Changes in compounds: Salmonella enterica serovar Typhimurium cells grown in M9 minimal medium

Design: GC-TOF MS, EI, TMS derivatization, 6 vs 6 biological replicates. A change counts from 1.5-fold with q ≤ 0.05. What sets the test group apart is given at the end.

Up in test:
metabolite	fold	consistent replicates
2-Hydroxyhexanoic acid	4.3-fold	6/6
2-Hydroxyglutaric acid	4-fold	6/6
O-Acetylserine	3.8-fold	6/6
2-Isopropylmalic acid	3-fold	6/6
Cysteine	2.2-fold	6/6
Tryptophan	2.2-fold	6/6
Glyceric acid	2.2-fold	6/6
IMP	2.1-fold	6/6
Methionine	2-fold	6/6
Lactic acid	2-fold	6/6
Nicotinamide	1.9-fold	5/6
Phosphoenolpyruvic acid	1.9-fold	6/6
beta-Alanine	1.9-fold	6/6
Serine	1.7-fold	6/6
Isoleucine	1.6-fold	6/6

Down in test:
compound	fold	consistent replicates
Glucose	18-fold	6/6
Hexose	7.2-fold	6/6
Mannose 6-phosphate	4.7-fold	6/6
Hexose 6-phosphate	2.5-fold	6/6
Glucose 6-phosphate	2.4-fold	6/6
Fructose 6-phosphate	2.3-fold	6/6
Citric acid	2.3-fold	6/6
Orotic acid	1.9-fold	6/6
Fructose 1-phosphate	1.8-fold	6/6
Heptadecanoic acid	1.6-fold	6/6
Glutamic acid	1.5-fold	6/6

The comparison: ridA knockout vs wild type. RidA is an enamine/imine deaminase that clears 2-aminoacrylate, a reactive intermediate made when PLP-dependent dehydratases act on serine or cysteine. In ridA mutants 2-aminoacrylate can damage other PLP enzymes, including transaminases and serine hydroxymethyltransferase. Here a ridA knockout strain and wild-type Salmonella Typhimurium were grown in M9 minimal medium and their cell extracts were profiled by GC-TOF mass spectrometry.

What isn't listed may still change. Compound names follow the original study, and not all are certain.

O-acetylserine, cysteine and serine are higher in the mutant, as are 2-isopropylmalic acid and isoleucine from the branched-chain amino acid pathways, which are known targets of 2-aminoacrylate damage. Glucose, other hexoses and hexose phosphates are lower. The sugar decrease may partly reflect differences in growth stage or leftover medium at harvest.